== Mus musculus Galnt16 (Polypeptide N-acetylgalactosaminyltransferase 16) ==

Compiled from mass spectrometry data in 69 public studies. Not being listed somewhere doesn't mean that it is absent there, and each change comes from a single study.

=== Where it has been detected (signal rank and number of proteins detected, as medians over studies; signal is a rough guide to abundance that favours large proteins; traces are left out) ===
cerebrospinal fluid	#360 of 1800 (5 studies, 310 to 480)
forebrain excitatory neurons	#1700 of 4700 (1 study)
hippocampal neurons	#3200 of 8000 (1 study)
astrocytes	#3000 of 6800 (2 studies, 2300 to 3700)
thoracic aorta	#3300 of 7900 (1 study)
hippocampal CA pyramidal cell layer	#2400 of 3800 (1 study)
hippocampus	#3400 of 6600 (12 studies, middle half 3100 to 3900)
spinal cord neural stem cells	#3200 of 5400 (1 study)
cortex	#3600 of 6700 (1 study)
hypothalamus	#3700 of 6700 (4 studies, 2000 to 4400)
forebrain	#3900 of 7600 (1 study)
thalamus	#4300 of 8800 (1 study)
prefrontal cortex	#3400 of 5600 (2 studies, 3100 to 3700)
dentate gyrus	#3200 of 4700 (1 study)
pericytes	#3300 of 5000 (1 study)
brain	#3900 of 6700 (12 studies, middle half 3500 to 4400)
embryo head	#4100 of 7400 (1 study)
striatum	#4300 of 7800 (3 studies, 2900 to 5000)
dorsal root ganglion	#4300 of 7600 (2 studies, 2800 to 5800)
sciatic nerve	#4200 of 7000 (3 studies, 3900 to 4200)
cortical neurons	#4300 of 6900 (3 studies, 4000 to 4500)
mini-oocytes	#4100 of 6000 (1 study)
cerebral cortex	#4400 of 6700 (4 studies, 3200 to 4600)
primary neurons	#5400 of 9200 (1 study)
cortical astrocytes	#4600 of 6500 (1 study)
spinal cord stem cell cultures	#5100 of 7700 (1 study)
kidney	#6800 of 11000 (1 study)
liver	#7300 of 11000 (1 study)

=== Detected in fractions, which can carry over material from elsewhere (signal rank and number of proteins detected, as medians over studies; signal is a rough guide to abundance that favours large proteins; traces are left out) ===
astrocytes, culture medium	#720 of 3400 (1 study)

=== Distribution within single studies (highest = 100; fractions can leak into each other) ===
brain 100, kidney 43, liver 35
fractions of neural stem cells: nucleus 100, whole 89, cytosol 40
septum 100, striatum 95, tectum 82, hippocampus 81, down to cerebellum 36

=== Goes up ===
right ventricle of mice | Pkp2 conditional knockout vs control | 1.4x (n=5)

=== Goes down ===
sciatic nerve of C57BL/6J mice | 14-week-old vs 4-week-old females | 1.9x (n=3)
sciatic nerve of 4-week-old male mice | spared nerve injury vs sham surgery, 7 days after | 1.5x (n=6)
superior mesenteric artery of 14-week-old mice | smooth muscle-specific LRP1 knockout vs wild type | quantified only in wild type (n=4)
visceral white adipose tissue of adult male C57BL/6 mice | high-fat diet vs control diet | 3.3x (n=6)

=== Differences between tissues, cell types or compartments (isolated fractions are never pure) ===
Mus musculus | cerebellum vs frontal cortex | 1.6x lower (n=8)
Mus musculus | dorsal spinal cord vs dorsal root ganglia | 3.2x higher (n=6)
Mus musculus | kidney vs brain | 2.3x lower (n=2)
Mus musculus | liver vs brain | 2.9x lower (n=2)
mouse neural stem cells | nucleus vs cytosol | 2.5x higher (n=4)